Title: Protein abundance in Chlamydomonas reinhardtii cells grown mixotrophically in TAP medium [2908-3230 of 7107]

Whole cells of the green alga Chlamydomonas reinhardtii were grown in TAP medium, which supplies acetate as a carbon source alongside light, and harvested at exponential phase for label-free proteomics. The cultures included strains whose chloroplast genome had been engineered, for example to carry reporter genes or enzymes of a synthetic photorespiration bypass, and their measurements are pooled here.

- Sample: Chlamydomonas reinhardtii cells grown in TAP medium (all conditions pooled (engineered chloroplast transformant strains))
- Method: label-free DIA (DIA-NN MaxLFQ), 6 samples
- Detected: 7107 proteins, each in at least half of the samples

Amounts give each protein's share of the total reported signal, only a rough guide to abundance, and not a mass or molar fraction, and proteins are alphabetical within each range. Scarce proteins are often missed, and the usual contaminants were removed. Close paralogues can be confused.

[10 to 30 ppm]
{"gene": "CFAP58", "protein name": "Cilia- and flagella-associated protein 58"}
{"gene": "chlN", "protein name": "Light-independent protochlorophyllide reductase subunit N"}
{"gene": "CHLRE_01g000400v5", "protein name": "Nucleotide-diphospho-sugar transferase domain-containing protein"}
{"gene": "CHLRE_01g003463v5", "protein name": "DNA mismatch repair proteins mutS family domain-containing protein"}
{"gene": "CHLRE_01g003850v5", "protein name": "Cytochrome P450"}
{"gene": "CHLRE_01g009350v5", "protein name": "Agmatine deiminase"}
{"gene": "CHLRE_01g009850v5", "protein name": "Uncharacterized protein"}
{"gene": "CHLRE_01g010250v5", "protein name": "PPM-type phosphatase domain-containing protein"}
{"gene": "CHLRE_01g011750v5", "protein name": "Uncharacterized protein"}
{"gene": "CHLRE_01g012600v5", "protein name": "phosphoglucomutase (alpha-D-glucose-1,6-bisphosphate-dependent)"}
{"gene": "CHLRE_01g016150v5", "protein name": "ADP-ribosylglycohydrolase"}
{"gene": "CHLRE_01g017650v5", "protein name": "Uncharacterized protein"}
{"gene": "CHLRE_01g018000v5", "protein name": "DNA-directed RNA polymerase subunit"}
{"gene": "CHLRE_01g019500v5", "protein name": "Uncharacterized protein"}
{"gene": "CHLRE_01g021150v5", "protein name": "tRNA (uracil(54)-C(5))-methyltransferase"}
{"gene": "CHLRE_01g021400v5", "protein name": "CBF1-interacting co-repressor CIR N-terminal domain-containing protein"}
{"gene": "CHLRE_01g024300v5", "protein name": "MPN domain-containing protein"}
{"gene": "CHLRE_01g030150v5", "protein name": "Mini-chromosome maintenance complex-binding protein"}
{"gene": "CHLRE_01g030450v5", "protein name": "ubiquitinyl hydrolase 1"}
{"gene": "CHLRE_01g032000v5", "protein name": "Vacuolar protein 8"}
{"gene": "CHLRE_01g034100v5", "protein name": "Uncharacterized protein"}
{"gene": "CHLRE_01g039900v5", "protein name": "ribonuclease Z"}
{"gene": "CHLRE_01g040250v5", "protein name": "J domain-containing protein"}
{"gene": "CHLRE_01g043000v5", "protein name": "Radical SAM core domain-containing protein"}
{"gene": "CHLRE_01g043400v5", "protein name": "Uncharacterized protein"}
{"gene": "CHLRE_01g044750v5", "protein name": "Sulfotransferase"}
{"gene": "CHLRE_01g048050v5", "protein name": "DNA/pantothenate metabolism flavoprotein C-terminal domain-containing protein"}
{"gene": "CHLRE_01g052100v5", "protein name": "Large ribosomal subunit protein uL18c"}
{"gene": "CHLRE_01g057061v5", "protein name": "Uncharacterized protein"}
{"gene": "CHLRE_01g068742v5", "protein name": "R3H domain-containing protein"}
{"gene": "CHLRE_01g070202v5", "protein name": "Uncharacterized protein"}
{"gene": "CHLRE_02g075400v5", "protein name": "Uncharacterized protein"}
{"gene": "CHLRE_02g082450v5", "protein name": "Uncharacterized protein"}
{"gene": "CHLRE_02g086500v5", "protein name": "Uncharacterized protein"}
{"gene": "CHLRE_02g091700v5", "protein name": "RIB72 protein"}
{"gene": "CHLRE_02g092350v5", "protein name": "Uncharacterized protein"}
{"gene": "CHLRE_02g095082v5", "protein name": "Nucleosome assembly protein"}
{"gene": "CHLRE_02g095101v5", "protein name": "RRM domain-containing protein"}
{"gene": "CHLRE_02g095102v5", "protein name": "PX domain-containing protein"}
{"gene": "CHLRE_02g096601v5", "protein name": "Uncharacterized protein"}
{"gene": "CHLRE_02g097050v5", "protein name": "Glycosyltransferase family 92 protein"}
{"gene": "CHLRE_02g103000v5", "protein name": "Methyltransferase FkbM domain-containing protein"}
{"gene": "CHLRE_02g104300v5", "protein name": "PI3K/PI4K catalytic domain-containing protein"}
{"gene": "CHLRE_02g107750v5", "protein name": "Coenzyme Q-binding protein COQ10 START domain-containing protein"}
{"gene": "CHLRE_02g109600v5", "protein name": "Inositol-1-monophosphatase"}
{"gene": "CHLRE_02g112750v5", "protein name": "SBP-type domain-containing protein"}
{"gene": "CHLRE_02g113100v5", "protein name": "Mitochondrial pyruvate carrier"}
{"gene": "CHLRE_02g113850v5", "protein name": "hydroxymethylbilane synthase"}
{"gene": "CHLRE_02g115150v5", "protein name": "Peroxisomal membrane protein"}
{"gene": "CHLRE_02g116650v5", "protein name": "PUB domain-containing protein"}
{"gene": "CHLRE_02g117850v5", "protein name": "ubiquitinyl hydrolase 1"}
{"gene": "CHLRE_02g118300v5", "protein name": "RNA helicase"}
{"gene": "CHLRE_02g142086v5", "protein name": "Nitric oxide synthase-interacting protein zinc-finger domain-containing protein"}
{"gene": "CHLRE_02g142650v5", "protein name": "Pherophorin domain-containing protein"}
{"gene": "CHLRE_02g143635v5", "protein name": "Plastid lipid-associated protein/fibrillin conserved domain-containing protein"}
{"gene": "CHLRE_02g145850v5", "protein name": "Uncharacterized protein"}
{"gene": "CHLRE_02g146250v5", "protein name": "cysteine desulfurase"}
{"gene": "CHLRE_03g144444v5", "protein name": "Uncharacterized protein"}
{"gene": "CHLRE_03g146127v5", "protein name": "Cilia-and flagella-associated protein 96"}
{"gene": "CHLRE_03g146467v5", "protein name": "Trafficking protein particle complex subunit"}
{"gene": "CHLRE_03g149650v5", "protein name": "carotenoid 9,10-dioxygenase"}
{"gene": "CHLRE_03g158050v5", "protein name": "Protein-serine/threonine phosphatase"}
{"gene": "CHLRE_03g160050v5", "protein name": "DUF4201 domain-containing protein"}
{"gene": "CHLRE_03g163700v5", "protein name": "Uncharacterized protein"}
{"gene": "CHLRE_03g170100v5", "protein name": "CCD97-like C-terminal domain-containing protein"}
{"gene": "CHLRE_03g170150v5", "protein name": "C2 domain-containing protein"}
{"gene": "CHLRE_03g170200v5", "protein name": "C2 domain-containing protein"}
{"gene": "CHLRE_03g171900v5", "protein name": "Flagellar associated protein"}
{"gene": "CHLRE_03g172100v5", "protein name": "Peptide deformylase"}
{"gene": "CHLRE_03g172600v5", "protein name": "RING-type domain-containing protein"}
{"gene": "CHLRE_03g180300v5", "protein name": "Uncharacterized protein"}
{"gene": "CHLRE_03g185250v5", "protein name": "Starch synthase, chloroplastic/amyloplastic"}
{"gene": "CHLRE_03g187000v5", "protein name": "TATA element modulatory factor 1 TATA binding domain-containing protein"}
{"gene": "CHLRE_03g188200v5", "protein name": "Ribosomal RNA-processing protein 42"}
{"gene": "CHLRE_03g193150v5", "protein name": "Uncharacterized protein"}
{"gene": "CHLRE_03g193550v5", "protein name": "Uncharacterized protein"}
{"gene": "CHLRE_03g194250v5", "protein name": "Ubiquitin carboxyl-terminal hydrolase"}
{"gene": "CHLRE_03g196100v5", "protein name": "Uncharacterized protein"}
{"gene": "CHLRE_03g203600v5", "protein name": "glycerophosphodiester phosphodiesterase"}
{"gene": "CHLRE_03g204000v5", "protein name": "Uncharacterized protein"}
{"gene": "CHLRE_03g207800v5", "protein name": "Enoyl reductase (ER) domain-containing protein"}
{"gene": "CHLRE_03g209841v5", "protein name": "Uncharacterized protein"}
{"gene": "CHLRE_03g210177v5", "protein name": "EF-hand domain-containing protein"}
{"gene": "CHLRE_04g211800v5", "protein name": "Uncharacterized protein"}
{"gene": "CHLRE_04g215150v5", "protein name": "Starch synthase, chloroplastic/amyloplastic"}
{"gene": "CHLRE_04g215600v5", "protein name": "Thiol methyltransferase 2"}
{"gene": "CHLRE_04g217907v5", "protein name": "VASt domain-containing protein"}
{"gene": "CHLRE_04g222500v5", "protein name": "Uncharacterized protein"}
{"gene": "CHLRE_04g224150v5", "protein name": "glycerol kinase"}
{"gene": "CHLRE_04g224200v5", "protein name": "Uncharacterized protein"}
{"gene": "CHLRE_04g224600v5", "protein name": "BHLH domain-containing protein"}
{"gene": "CHLRE_04g231614v5", "protein name": "Disease resistance R13L4/SHOC-2-like LRR domain-containing protein"}
{"gene": "CHLRE_05g232752v5", "protein name": "Uncharacterized protein"}
{"gene": "CHLRE_05g234657v5", "protein name": "Threonylcarbamoyl-AMP synthase"}
{"gene": "CHLRE_05g234665v5", "protein name": "Beta-adaptin appendage C-terminal subdomain domain-containing protein"}
{"gene": "CHLRE_05g240650v5", "protein name": "DnaJ-like protein"}
{"gene": "CHLRE_05g241750v5", "protein name": "Protein-serine/threonine kinase"}
{"gene": "CHLRE_05g246552v5", "protein name": "Protein kinase domain-containing protein"}
{"gene": "CHLRE_05g248050v5", "protein name": "Uncharacterized protein"}
{"gene": "CHLRE_06g251350v5", "protein name": "Anaphase-promoting complex subunit 4 WD40 domain-containing protein"}
{"gene": "CHLRE_06g251650v5", "protein name": "SPX domain-containing protein"}
{"gene": "CHLRE_06g268200v5", "protein name": "Uncharacterized protein"}
{"gene": "CHLRE_06g269100v5", "protein name": "N-acetyltransferase domain-containing protein"}
{"gene": "CHLRE_06g277100v5", "protein name": "Saccharopine dehydrogenase NADP binding domain-containing protein"}
{"gene": "CHLRE_06g278194v5", "protein name": "Uncharacterized protein"}
{"gene": "CHLRE_06g278900v5", "protein name": "Uncharacterized protein"}
{"gene": "CHLRE_06g279800v5", "protein name": "Uncharacterized protein"}
{"gene": "CHLRE_06g286550v5", "protein name": "Bax inhibitor-1/YccA family protein"}
{"gene": "CHLRE_06g287500v5", "protein name": "Uncharacterized protein"}
{"gene": "CHLRE_06g288800v5", "protein name": "Uncharacterized protein"}
{"gene": "CHLRE_06g290800v5", "protein name": "Trimethylguanosine synthase"}
{"gene": "CHLRE_06g292950v5", "protein name": "DNA polymerase delta subunit 4"}
{"gene": "CHLRE_06g296400v5", "protein name": "Isovaleryl-CoA dehydrogenase, mitochondrial"}
{"gene": "CHLRE_06g296900v5", "protein name": "HTH HARE-type domain-containing protein"}
{"gene": "CHLRE_06g298300v5", "protein name": "Pentacotripeptide-repeat region of PRORP domain-containing protein"}
{"gene": "CHLRE_06g300850v5", "protein name": "Uncharacterized protein"}
{"gene": "CHLRE_06g300900v5", "protein name": "mRNA export factor GLE1"}
{"gene": "CHLRE_06g301100v5", "protein name": "DNA/RNA-binding protein Alba-like domain-containing protein"}
{"gene": "CHLRE_06g301951v5", "protein name": "LisH domain-containing protein"}
{"gene": "CHLRE_06g303600v5", "protein name": "Uncharacterized protein"}
{"gene": "CHLRE_06g304600v5", "protein name": "Rhodanese domain-containing protein"}
{"gene": "CHLRE_06g305650v5", "protein name": "Rieske domain-containing protein"}
{"gene": "CHLRE_06g307750v5", "protein name": "Uncharacterized protein"}
{"gene": "CHLRE_06g308150v5", "protein name": "J domain-containing protein"}
{"gene": "CHLRE_06g309200v5", "protein name": "Uncharacterized protein"}
{"gene": "CHLRE_06g310450v5", "protein name": "General transcription factor TFIIB"}
{"gene": "CHLRE_07g313550v5", "protein name": "GPI inositol-deacylase"}
{"gene": "CHLRE_07g314600v5", "protein name": "ribose-5-phosphate isomerase"}
{"gene": "CHLRE_07g314900v5", "protein name": "ATP-dependent RNA helicase"}
{"gene": "CHLRE_07g317150v5", "protein name": "Tyrosine specific protein phosphatases domain-containing protein"}
{"gene": "CHLRE_07g320150v5", "protein name": "Uncharacterized protein"}
{"gene": "CHLRE_07g321200v5", "protein name": "SET domain-containing protein"}
{"gene": "CHLRE_07g321300v5", "protein name": "DUF304 domain-containing protein"}
{"gene": "CHLRE_07g323700v5", "protein name": "Uncharacterized protein"}
{"gene": "CHLRE_07g324050v5", "protein name": "Cullin family profile domain-containing protein"}
{"gene": "CHLRE_07g325000v5", "protein name": "Cytochrome P450"}
{"gene": "CHLRE_07g325722v5", "protein name": "DEK-C domain-containing protein"}
{"gene": "CHLRE_07g326010v5", "protein name": "RRM domain-containing protein"}
{"gene": "CHLRE_07g326300v5", "protein name": "Uncharacterized protein"}
{"gene": "CHLRE_07g328050v5", "protein name": "ENT domain-containing protein"}
{"gene": "CHLRE_07g330450v5", "protein name": "KOW domain-containing protein"}
{"gene": "CHLRE_07g330700v5", "protein name": "Cilia- and flagella-associated protein 91"}
{"gene": "CHLRE_07g332050v5", "protein name": "Uncharacterized protein"}
{"gene": "CHLRE_07g337200v5", "protein name": "Uncharacterized protein"}
{"gene": "CHLRE_07g337300v5", "protein name": "Protein kinase domain-containing protein"}
{"gene": "CHLRE_07g340100v5", "protein name": "CW-type domain-containing protein"}
{"gene": "CHLRE_07g343850v5", "protein name": "Armadillo repeat-containing protein 6"}
{"gene": "CHLRE_07g344050v5", "protein name": "U3 small nucleolar RNA-associated protein 13 C-terminal domain-containing protein"}
{"gene": "CHLRE_07g344150v5", "protein name": "Queuosine 5'-phosphate N-glycosylase/hydrolase"}
{"gene": "CHLRE_07g345300v5", "protein name": "UDP-N-acetylglucosamine diphosphorylase"}
{"gene": "CHLRE_07g345700v5", "protein name": "Coenzyme Q-binding protein COQ10 START domain-containing protein"}
{"gene": "CHLRE_07g349100v5", "protein name": "RNA helicase"}
{"gene": "CHLRE_07g355400v5", "protein name": "Protein kinase domain-containing protein"}
{"gene": "CHLRE_07g356900v5", "protein name": "Uncharacterized protein"}
{"gene": "CHLRE_08g360950v5", "protein name": "Uncharacterized protein"}
{"gene": "CHLRE_08g362500v5", "protein name": "Nuclear condensin complex subunit 3 C-terminal domain-containing protein"}
{"gene": "CHLRE_08g363874v5", "protein name": "Pyruvate phosphate dikinase AMP/ATP-binding domain-containing protein"}
{"gene": "CHLRE_08g368450v5", "protein name": "Dolichyl-diphosphooligosaccharide--protein glycosyltransferase subunit 2"}
{"gene": "CHLRE_08g370850v5", "protein name": "UBC core domain-containing protein"}
{"gene": "CHLRE_08g376200v5", "protein name": "Uncharacterized protein"}
{"gene": "CHLRE_08g377200v5", "protein name": "Uncharacterized protein"}
{"gene": "CHLRE_09g387023v5", "protein name": "Protein kinase domain-containing protein"}
{"gene": "CHLRE_09g387050v5", "protein name": "Carbohydrate kinase PfkB domain-containing protein"}
{"gene": "CHLRE_09g387250v5", "protein name": "Sulfotransferase"}
{"gene": "CHLRE_09g389150v5", "protein name": "Uncharacterized protein"}
{"gene": "CHLRE_09g389245v5", "protein name": "J domain-containing protein"}
{"gene": "CHLRE_09g390350v5", "protein name": "Protein-tyrosine sulfotransferase"}
{"gene": "CHLRE_09g392400v5", "protein name": "Protein Abitram"}
{"gene": "CHLRE_09g392579v5", "protein name": "Uncharacterized protein"}
{"gene": "CHLRE_09g397900v5", "protein name": "Cleft lip and palate associated transmembrane protein"}
{"gene": "CHLRE_09g398104v5", "protein name": "18S rRNA (Guanine-N(7))-methyltransferase"}
{"gene": "CHLRE_09g399067v5", "protein name": "Uncharacterized protein"}
{"gene": "CHLRE_09g399701v5", "protein name": "Uncharacterized protein"}
{"gene": "CHLRE_09g400150v5", "protein name": "Uncharacterized protein"}
{"gene": "CHLRE_09g400812v5", "protein name": "TATA element modulatory factor 1 TATA binding domain-containing protein"}
{"gene": "CHLRE_09g400960v5", "protein name": "Glycosyltransferase"}
{"gene": "CHLRE_09g401400v5", "protein name": "Rab-GAP TBC domain-containing protein"}
{"gene": "CHLRE_09g401700v5", "protein name": "Uncharacterized protein"}
{"gene": "CHLRE_09g402500v5", "protein name": "V-type proton ATPase subunit a"}
{"gene": "CHLRE_09g403182v5", "protein name": "S1 motif domain-containing protein"}
{"gene": "CHLRE_09g412000v5", "protein name": "Uncharacterized protein"}
{"gene": "CHLRE_09g412750v5", "protein name": "non-specific serine/threonine protein kinase"}
{"gene": "CHLRE_09g412880v5", "protein name": "Uncharacterized protein"}
{"gene": "CHLRE_09g413050v5", "protein name": "BZIP domain-containing protein"}
{"gene": "CHLRE_09g414550v5", "protein name": "Sulfotransferase"}
{"gene": "CHLRE_09g416300v5", "protein name": "Nucleotide-diphospho-sugar transferase domain-containing protein"}
{"gene": "CHLRE_10g423800v5", "protein name": "Uncharacterized protein"}
{"gene": "CHLRE_10g426500v5", "protein name": "Uncharacterized protein"}
{"gene": "CHLRE_10g432600v5", "protein name": "Sulfatase N-terminal domain-containing protein"}
{"gene": "CHLRE_10g436900v5", "protein name": "Phosphatidate cytidylyltransferase, mitochondrial"}
{"gene": "CHLRE_10g437050v5", "protein name": "ATP synthase mitochondrial F1 complex assembly factor 1"}
{"gene": "CHLRE_10g444100v5", "protein name": "U-box domain-containing protein"}
{"gene": "CHLRE_10g444550v5", "protein name": "Peptidase S49 domain-containing protein"}
{"gene": "CHLRE_10g452150v5", "protein name": "F-box domain-containing protein"}
{"gene": "CHLRE_10g453100v5", "protein name": "LMBR1-like membrane protein"}
{"gene": "CHLRE_10g453450v5", "protein name": "Small nuclear ribonucleoprotein Sm D2"}
{"gene": "CHLRE_10g453707v5", "protein name": "F-box domain-containing protein"}
{"gene": "CHLRE_10g455451v5", "protein name": "Uncharacterized protein"}
{"gene": "CHLRE_10g455700v5", "protein name": "PAP-associated domain-containing protein"}
{"gene": "CHLRE_10g462150v5", "protein name": "Uncharacterized protein"}
{"gene": "CHLRE_10g466900v5", "protein name": "Uncharacterized protein"}
{"gene": "CHLRE_10g467100v5", "protein name": "H/ACA ribonucleoprotein complex non-core subunit NAF1"}
{"gene": "CHLRE_11g467527v5", "protein name": "C-22 sterol desaturase"}
{"gene": "CHLRE_11g467541v5", "protein name": "CBS domain-containing protein"}
{"gene": "CHLRE_11g467622v5", "protein name": "NADP-dependent oxidoreductase domain-containing protein"}
{"gene": "CHLRE_11g467760v5", "protein name": "SRPBCC domain-containing protein"}
{"gene": "CHLRE_11g467767v5", "protein name": "NADH dehydrogenase [ubiquinone] 1 alpha subcomplex subunit 12"}
{"gene": "CHLRE_11g478128v5", "protein name": "ABC transporter domain-containing protein"}
{"gene": "CHLRE_11g481115v5", "protein name": "C2H2-type domain-containing protein"}
{"gene": "CHLRE_11g482600v5", "protein name": "Uncharacterized protein"}
{"gene": "CHLRE_11g482750v5", "protein name": "Importin N-terminal domain-containing protein"}
{"gene": "CHLRE_12g488100v5", "protein name": "UPF3 domain-containing protein"}
{"gene": "CHLRE_12g490250v5", "protein name": "Tubulin-specific chaperone D C-terminal domain-containing protein"}
{"gene": "CHLRE_12g492200v5", "protein name": "PHD-type domain-containing protein"}
{"gene": "CHLRE_12g492700v5", "protein name": "FAS1 domain-containing protein"}
{"gene": "CHLRE_12g494000v5", "protein name": "MATH domain-containing protein"}
{"gene": "CHLRE_12g496700v5", "protein name": "Uncharacterized protein"}
{"gene": "CHLRE_12g502700v5", "protein name": "Protein FAM184A/B N-terminal domain-containing protein"}
{"gene": "CHLRE_12g503250v5", "protein name": "Uncharacterized protein"}
{"gene": "CHLRE_12g511750v5", "protein name": "Flagellar associated protein"}
{"gene": "CHLRE_12g515550v5", "protein name": "Uncharacterized protein"}
{"gene": "CHLRE_12g515600v5", "protein name": "Uncharacterized protein"}
{"gene": "CHLRE_12g516400v5", "protein name": "YTH domain-containing protein"}
{"gene": "CHLRE_12g517050v5", "protein name": "Uncharacterized protein"}
{"gene": "CHLRE_12g517100v5", "protein name": "Chalcone-flavonone isomerase family protein"}
{"gene": "CHLRE_12g519550v5", "protein name": "Uncharacterized protein"}
{"gene": "CHLRE_12g519950v5", "protein name": "adenylate kinase"}
{"gene": "CHLRE_12g521750v5", "protein name": "Nucleoporin Nup133/Nup155-like N-terminal domain-containing protein"}
{"gene": "CHLRE_12g522100v5", "protein name": "Uncharacterized protein"}
{"gene": "CHLRE_12g527550v5", "protein name": "Uncharacterized protein"}
{"gene": "CHLRE_12g529600v5", "protein name": "DNA-directed RNA polymerase subunit"}
{"gene": "CHLRE_12g533351v5", "protein name": "Uncharacterized protein"}
{"gene": "CHLRE_12g535350v5", "protein name": "Uncharacterized protein"}
{"gene": "CHLRE_12g536000v5", "protein name": "Phospholipid-transporting ATPase"}
{"gene": "CHLRE_12g536550v5", "protein name": "Uncharacterized protein"}
{"gene": "CHLRE_12g537250v5", "protein name": "Plastocyanin-like domain-containing protein"}
{"gene": "CHLRE_12g537450v5", "protein name": "Uncharacterized protein"}
{"gene": "CHLRE_12g538700v5", "protein name": "Letm1 RBD domain-containing protein"}
{"gene": "CHLRE_12g539750v5", "protein name": "DEK-C domain-containing protein"}
{"gene": "CHLRE_12g540051v5", "protein name": "Transmembrane protein 186"}
{"gene": "CHLRE_12g546650v5", "protein name": "E2 ubiquitin-conjugating enzyme"}
{"gene": "CHLRE_12g549450v5", "protein name": "Fumarylacetoacetase-like C-terminal domain-containing protein"}
{"gene": "CHLRE_12g550750v5", "protein name": "Succinate dehydrogenase assembly factor 2, mitochondrial"}
{"gene": "CHLRE_12g551200v5", "protein name": "CBM20 domain-containing protein"}
{"gene": "CHLRE_12g560200v5", "protein name": "Glucosamine 6-phosphate N-acetyltransferase"}
{"gene": "CHLRE_13g562800v5", "protein name": "EF-hand domain-containing protein"}
{"gene": "CHLRE_13g565150v5", "protein name": "Uncharacterized protein"}
{"gene": "CHLRE_13g566050v5", "protein name": "Small nuclear ribonucleoprotein G"}
{"gene": "CHLRE_13g566250v5", "protein name": "Uncharacterized protein"}
{"gene": "CHLRE_13g569500v5", "protein name": "TauD/TfdA-like domain-containing protein"}
{"gene": "CHLRE_13g570150v5", "protein name": "DIRP domain-containing protein"}
{"gene": "CHLRE_13g571700v5", "protein name": "non-specific serine/threonine protein kinase"}
{"gene": "CHLRE_13g571950v5", "protein name": "Caffeoyl-CoA O-methyltransferase"}
{"gene": "CHLRE_13g573050v5", "protein name": "U3 small nucleolar RNA-associated protein 11"}
{"gene": "CHLRE_13g575750v5", "protein name": "Metallo-beta-lactamase domain-containing protein"}
{"gene": "CHLRE_13g576850v5", "protein name": "Uncharacterized protein"}
{"gene": "CHLRE_13g578100v5", "protein name": "Uncharacterized protein"}
{"gene": "CHLRE_13g578750v5", "protein name": "dihydropyrimidine dehydrogenase (NADP(+))"}
{"gene": "CHLRE_13g579850v5", "protein name": "Endoplasmic reticulum-Golgi intermediate compartment protein 3"}
{"gene": "CHLRE_13g580650v5", "protein name": "Serine/threonine-protein phosphatase 2A activator"}
{"gene": "CHLRE_13g581150v5", "protein name": "N-acetyltransferase domain-containing protein"}
{"gene": "CHLRE_13g592000v5", "protein name": "Aurora kinase"}
{"gene": "CHLRE_13g592150v5", "protein name": "RNA helicase"}
{"gene": "CHLRE_14g609950v5", "protein name": "ARC6 IMS domain-containing protein"}
{"gene": "CHLRE_14g613250v5", "protein name": "Uncharacterized protein"}
{"gene": "CHLRE_14g614151v5", "protein name": "PHD-type domain-containing protein"}
{"gene": "CHLRE_14g614500v5", "protein name": "BTB domain-containing protein"}
{"gene": "CHLRE_14g630200v5", "protein name": "Uncharacterized protein"}
{"gene": "CHLRE_14g630550v5", "protein name": "PDZ domain-containing protein"}
{"gene": "CHLRE_14g633500v5", "protein name": "UDENN domain-containing protein"}
{"gene": "CHLRE_15g636950v5", "protein name": "Uncharacterized protein"}
{"gene": "CHLRE_15g637761v5", "protein name": "ABC transporter domain-containing protein"}
{"gene": "CHLRE_16g650750v5", "protein name": "EF-hand domain-containing protein"}
{"gene": "CHLRE_16g656250v5", "protein name": "Uncharacterized protein"}
{"gene": "CHLRE_16g659150v5", "protein name": "RRM domain-containing protein"}
{"gene": "CHLRE_16g659600v5", "protein name": "CCAAT-binding factor domain-containing protein"}
{"gene": "CHLRE_16g662800v5", "protein name": "Uncharacterized protein"}
{"gene": "CHLRE_16g663150v5", "protein name": "Uncharacterized protein"}
{"gene": "CHLRE_16g663200v5", "protein name": "cGMP-dependent protein kinase"}
{"gene": "CHLRE_16g665700v5", "protein name": "F-box domain-containing protein"}
{"gene": "CHLRE_16g668350v5", "protein name": "Uncharacterized protein"}
{"gene": "CHLRE_16g675861v5", "protein name": "Small ubiquitin-related modifier"}
{"gene": "CHLRE_16g676400v5", "protein name": "ATP-dependent RNA helicase"}
{"gene": "CHLRE_16g677950v5", "protein name": "Enoyl reductase (ER) domain-containing protein"}
{"gene": "CHLRE_16g678437v5", "protein name": "Cytochrome P450"}
{"gene": "CHLRE_16g680150v5", "protein name": "Uncharacterized protein"}
{"gene": "CHLRE_16g684150v5", "protein name": "DUF7880 domain-containing protein"}
{"gene": "CHLRE_16g684650v5", "protein name": "Uncharacterized protein"}
{"gene": "CHLRE_16g687182v5", "protein name": "SAM domain-containing protein"}
{"gene": "CHLRE_16g688302v5", "protein name": "Uncharacterized protein"}
{"gene": "CHLRE_17g705850v5", "protein name": "PUA domain-containing protein"}
{"gene": "CHLRE_17g713450v5", "protein name": "Histone H2B"}
{"gene": "CHLRE_17g718900v5", "protein name": "EF-hand domain-containing protein"}
{"gene": "CHLRE_17g720500v5", "protein name": "Calponin-homology (CH) domain-containing protein"}
{"gene": "CHLRE_17g721600v5", "protein name": "USP domain-containing protein"}
{"gene": "CHLRE_17g721800v5", "protein name": "Uncharacterized protein"}
{"gene": "CHLRE_17g722050v5", "protein name": "Histone deacetylase complex subunit SAP30 Sin3 binding domain-containing protein"}
{"gene": "CHLRE_17g722900v5", "protein name": "Uncharacterized protein"}
{"gene": "CHLRE_17g723850v5", "protein name": "Seipin"}
{"gene": "CHLRE_17g726100v5", "protein name": "Poly A polymerase head domain-containing protein"}
{"gene": "CHLRE_17g730000v5", "protein name": "Uncharacterized protein"}
{"gene": "CHLRE_17g731250v5", "protein name": "Small ribosomal subunit protein uS15c"}
{"gene": "CHLRE_17g734961v5", "protein name": "NFACT RNA-binding domain-containing protein"}
{"gene": "CHLRE_17g736650v5", "protein name": "Aminopeptidase N"}
{"gene": "CHLRE_17g736900v5", "protein name": "Uncharacterized protein"}
{"gene": "CHLRE_17g738850v5", "protein name": "GYF domain-containing protein"}
{"gene": "CHLRE_17g739752v5", "protein name": "AAA+ ATPase domain-containing protein"}
{"gene": "CHLRE_17g741550v5", "protein name": "Cwf19-like C-terminal domain-containing protein"}
{"gene": "CHLRE_17g746647v5", "protein name": "PUM-HD domain-containing protein"}
{"gene": "CHLRE_17g747847v5", "protein name": "Uncharacterized protein"}
{"gene": "CHLRE_24g755747v5", "protein name": "Uncharacterized protein"}
{"gene": "Cr_aadA", "protein name": "Aminoglycoside adenylyltransferase"}
{"gene": "DRC1", "protein name": "Dynein regulatory complex protein 1"}
{"gene": "DRC8", "protein name": "Dynein regulatory complex protein 8"}
{"gene": "IFT46", "protein name": "Intraflagellar transport protein 46"}
{"gene": "MENG", "protein name": "2-phytyl-1,4-beta-naphthoquinone methyltransferase, chloroplastic"}
{"gene": "MOT7", "protein name": "Inner-arm dynein f/I1 light chain"}
{"gene": "ODA2", "protein name": "Dynein gamma chain, flagellar outer arm"}
{"gene": "PKD2", "protein name": "PKD2"}
{"gene": "psaC", "protein name": "Photosystem I iron-sulfur center"}
{"gene": "RSP6", "protein name": "Flagellar radial spoke protein 6"}
{"gene": "UBCH1p", "protein name": "Ubiquitin carboxyl-terminal hydrolase"}
{"gene": "XAP5", "protein name": "X-chromosome-associated protein 5"}